## Fbln1 (Fibulin-1) in Rattus norvegicus

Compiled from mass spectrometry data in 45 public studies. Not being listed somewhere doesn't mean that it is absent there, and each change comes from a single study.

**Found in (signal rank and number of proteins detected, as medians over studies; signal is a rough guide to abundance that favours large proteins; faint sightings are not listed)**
bone marrow mesenchymal stromal cells — #140 of 7300 (1 study)
cerebrospinal fluid — #48 of 730 (2 studies, 39 to 58)
primitive heart tube — #590 of 7100 (1 study)
lung — #890 of 7600 (2 studies, 760 to 1000)
heart primordium — #990 of 7200 (1 study)
cardiomyocyte-neuron co-culture — #720 of 2500 (1 study)
colon — #650 of 1800 (1 study)
left atrium — #1200 of 5600 (1 study)
cultured neuronal cells — #1400 of 6300 (1 study)
right atrium — #1400 of 5700 (1 study)
PC12 cells — #1500 of 3700 (2 studies, 1200 to 1700)
glomerulus — #2100 of 6200 (1 study)
cochlea — #1200 of 2000 (1 study)
liver — #1900 of 4600 (3 studies, 1700 to 3300)
RCS cells — #1600 of 3400 (1 study)
right ventricle — #2200 of 5300 (1 study)
kidney — #2400 of 6200 (2 studies, 2200 to 2500)
left ventricle — #2400 of 5400 (1 study)
heart — #2300 of 4600 (5 studies, 1700 to 3200)
ovary — #1600 of 2300 (1 study)
cardiomyocytes — #2400 of 4700 (2 studies, 2300 to 2500)
R28 cells — #2300 of 4200 (1 study)
neurointermediate lobe of pituitary — #3000 of 7400 (2 studies, 2800 to 3300)
spinal cord — #2900 of 6700 (2 studies, 2400 to 3500)
prostate — #2300 of 3900 (1 study)
testis — #2800 of 5600 (1 study)
heart left ventricle — #2400 of 3600 (2 studies, 2200 to 2500)
trigeminal ganglion — #2900 of 4800 (1 study)
frontal cortex — #3200 of 4800 (1 study)
hippocampus — #5000 of 8000 (3 studies, 2800 to 5400)
INS-1E cells — #6900 of 10000 (1 study)

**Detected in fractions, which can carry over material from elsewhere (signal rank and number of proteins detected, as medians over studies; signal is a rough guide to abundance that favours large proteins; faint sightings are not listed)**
cultured neuronal cells, culture medium — #200 of 2900 (1 study)

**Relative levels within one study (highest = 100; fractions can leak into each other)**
left atrium 100, right atrium 62, right ventricle 35, left ventricle 30
lung 100, kidney 36, testis 25, skeletal muscle 22

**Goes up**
right cerebral cortex of adult rats | MCAO with 7 days reperfusion vs sham | 3.1× (n=4)
right cerebral cortex of adult rats | MCAO with 14 days reperfusion vs sham | 2.7× (n=4)
colon tissue of rats | TNBS-induced ulcerative colitis vs untreated control | 1.7× (n=3)
colonic epithelial cells isolated from male Wistar Munich rats | bile acid diet (1% w/w, 10 days) vs control diet | 1.4× (n=5)
hearts of young Sprague-Dawley rats, males and females pooled | doxorubicin vs saline | 1.5× (n=6)
hippocampus of young (1.5-month-old) male rats | NHE6 knockout vs wild type | 1.3× (n=7)
hippocampus of 8.5-month-old male rats | NHE6 knockout vs wild type | 1.5× (n=7)
neonatal rat ventricular myocytes in culture | Tbx18 transduction vs GFP transduction | 1.6× (n=5)
primary cells from DMBA-induced mammary tumours of female Wistar rats, expanded in culture | 3D spheroid culture vs 2D monolayer culture | 12× (n=5)
rat RCS chondrosarcoma cells | Torin1 vs untreated, Tex264 knockout | 1.7× (n=4)

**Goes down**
membrane-enriched fraction of rat L6 myoblast cell line differentiated into myotubes | 3 days of differentiation vs undifferentiated myoblasts | 1.9× (n=3)
membrane-enriched fraction of rat L6 myoblast cell line differentiated into myotubes | 7-day myotubes vs undifferentiated myoblasts | 2× (n=3)

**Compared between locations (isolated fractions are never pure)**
femoral bone tissue of rats | defect callus with scaffold vs contralateral bone, non-diabetic rats, 21 days | 1.9× higher (n=4)
femoral bone tissue of rats | defect callus with scaffold vs contralateral bone, diabetic rats, 21 days | 1.8× higher (n=4)
heart tissue of rats | left atrium vs left ventricle | 3.2× higher (n=3)
Rattus norvegicus | lung vs kidney | 2.6× higher (n=4)